**Phorbol-12-myristate-13-acetate-induced protein 1 (PMAIP1) in Homo sapiens**

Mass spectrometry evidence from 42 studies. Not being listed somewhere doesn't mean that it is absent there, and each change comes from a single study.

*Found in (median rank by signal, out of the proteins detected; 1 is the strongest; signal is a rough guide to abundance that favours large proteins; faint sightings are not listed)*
• HT-1080 cells; no. 2600 of 5000 (1 study)
• NT2-D1 cells; no. 2800 of 4800 (1 study)
• embryonic stem cells; no. 3300 of 5100 (1 study)
• HEK293 cells; no. 4500 of 8900 (5 studies, 4000 to 7200)
• OCI-Ly1 cells; no. 4300 of 7900 (1 study)
• induced pluripotent stem cells; no. 4400 of 7900 (6 studies, 1900 to 5200)
• MD55A3 cells; no. 4400 of 7700 (1 study)
• HEK293T cells; no. 4400 of 7100 (3 studies, 3500 to 4500)
• fibroblasts (Homo sapiens with Human betaherpesvirus 5); no. 4600 of 6900 (1 study)
• iPSC-derived cardiomyocytes; no. 7600 of 11000 (1 study)

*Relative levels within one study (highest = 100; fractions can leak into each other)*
• BT-549 cells 100, HCC1937 cells 78, HCC1569 cells 69, HCC70 cells 67, down to SK-BR-3 cells 34
• fractions of MDA-MB-231 cells: small extracellular vesicles 100, blebbisomes 44, motile vesicles 34, large extracellular vesicles 17

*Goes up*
• EBV infection (2 days) vs uninfected, in primary B cells isolated from human peripheral blood and cultured: 3.7× (n=3)
• EBV infection (4 days) vs uninfected, in primary B cells isolated from human peripheral blood and cultured: 2.3× (n=3)
• EBV infection (7 days) vs uninfected, in primary B cells isolated from human peripheral blood and cultured: 2.4× (n=3)
• EBV infection (14 days) vs uninfected, in primary B cells isolated from human peripheral blood and cultured: 3.1× (n=3)
• EBV infection (28 days) vs uninfected, in primary B cells isolated from human peripheral blood and cultured: 3.3× (n=3)
• Torin plus ATR inhibitor vs Torin alone, in cultured human cells (FamC set): 1.5× (n=4)
• STM METTL3 inhibitor vs DMSO, in cultured human cells: 1.4× (n=4)
• auxin-induced UPF1 depletion (12 h) vs DMSO, in human HCT116 cells with auxin-inducible degron-tagged UPF1: 1.8× (n=3)
• auxin-induced UPF1 depletion (15 h) vs DMSO, in human HCT116 cells with auxin-inducible degron-tagged UPF1: 1.6× (n=5)
• auxin-induced UPF1 depletion (18 h) vs DMSO, in human HCT116 cells with auxin-inducible degron-tagged UPF1: 1.6× (n=5)
• auxin-induced UPF1 depletion (24 h) vs DMSO, in human HCT116 cells with auxin-inducible degron-tagged UPF1: 2.1× (n=4)
• MG132 vs untreated, in wild type, in mitochondria isolated from human HEK293 cells: 2.5× (n=3)
• MG132 vs DMSO in complete medium, in human HEK293T cells: 14× (n=4)
• elesclomol with CuCl2 vs vehicle (DMSO), in human HT-1080 fibrosarcoma cells: 8.3× (n=3)
• RSL3 vs vehicle (DMSO), in human HT-1080 fibrosarcoma cells: 1.7× (n=3)
• iPSC 201B7 vs parental dermal fibroblasts, in human induced pluripotent stem cells 201B7 vs human dermal fibroblasts HDF1388 in culture: quantified only in iPSC (n=3)
• erdafitinib-resistant vs parental, in human JMSU1 bladder cancer cells: 1.9× (n=3)
• activation for 6 h vs unstimulated, in human Jurkat T cells: 1.8× (n=3)
• activation for 18 h vs unstimulated, in human Jurkat T cells: 1.9× (n=3)
• TGF-β1 vs untreated, in human LX-2 hepatic stellate cell line lysates: 2.5× (n=6)
• LPS (4 h) vs untreated, in human monocyte-derived dendritic cells differentiated in culture from blood monocytes: quantified only in LPS 4 h (n=5)
• DOT1L inhibitor plus EZH2 inhibitor vs DMSO, in human OCI-Ly18 diffuse large B cell lymphoma cells: 3.5× (n=4)
• chloroquine vs untreated, in small extracellular vesicles from human triple-negative breast cancer cells: 2.9× (n=3)

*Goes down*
• Torin vs DMSO, in cultured human cells (FamC set): 1.4× (n=4)
• embryoid body differentiation vs undifferentiated stem cells, in embryoid bodies differentiated from human H9 embryonic stem cells vs human H9 embryonic stem cells: 1.7× (n=3)
• embryoid body differentiation vs undifferentiated stem cells, in embryoid bodies differentiated from human HS980 embryonic stem cells vs human HS980 embryonic stem cells: 3.1× (n=3)
• gefitinib-resistant HCC827/GR vs parental HCC827, in human HCC827 lung adenocarcinoma cells: quantified only in HCC827 parental (n=3)
• BI03058451 (1 µM, 24 h) vs DMSO, in human HEK293 cells: 2.2× (n=3)
• cycloheximide (100 µg/ml, 24 h) vs DMSO, in human HEK293 cells: 3.2× (n=3)
• CC-885 (1 µM, 24 h) vs DMSO, in human HEK293 cells: 1.9× (n=3)
• TSPAN2 overexpression vs CD63 overexpression, in extracellular vesicles from human HEK-293T cells: 7.3× (n=3)
• Ngn2-induced neurons (18 days) vs hiPSCs, in human hiPSC-derived Ngn2-induced neurons vs human hiPSCs: 39× (n=2)
• day 17 of differentiation vs day 0, in human induced pluripotent stem cells differentiated into keratinocytes in culture: quantified only in Day 0 (n=5)
• day 3 of neuronal differentiation vs undifferentiated iPSCs, in human KOLF2.1J iPSCs differentiated into neurons in culture: 13× (n=5)
• day 7 of neuronal differentiation vs undifferentiated iPSCs, in human KOLF2.1J iPSCs differentiated into neurons in culture: quantified only in day 0 (n=5)
• day 14 of neuronal differentiation vs undifferentiated iPSCs, in human KOLF2.1J iPSCs differentiated into neurons in culture: quantified only in day 0 (n=5)
• day 21 of neuronal differentiation vs undifferentiated iPSCs, in human KOLF2.1J iPSCs differentiated into neurons in culture: quantified only in day 0 (n=5)
• day 28 of neuronal differentiation vs undifferentiated iPSCs, in human KOLF2.1J iPSCs differentiated into neurons in culture: quantified only in day 0 (n=5)
• 2% DMSO vs N2B27 medium without DMSO, in human naive pluripotent stem cells differentiated in 2D culture toward trophectoderm: 2×

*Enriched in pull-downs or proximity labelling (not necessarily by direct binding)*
• MCL1 pull-down vs control IgG, in control siRNA cells, in immunoprecipitates from human U2OS cells: quantified only in MCL1 IP, control siRNA (n=3)

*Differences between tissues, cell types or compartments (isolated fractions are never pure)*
• hiPS cells vs HEK293 cells, both carrying inducible KRAB-dCas9, in Homo sapiens: quantified only in inducible CRISPRi hiPSC (n=3)
• MoVes vs small EVs, in extracellular vesicles from human MDA-MB-231 breast cancer cells: 2.8× lower (n=3)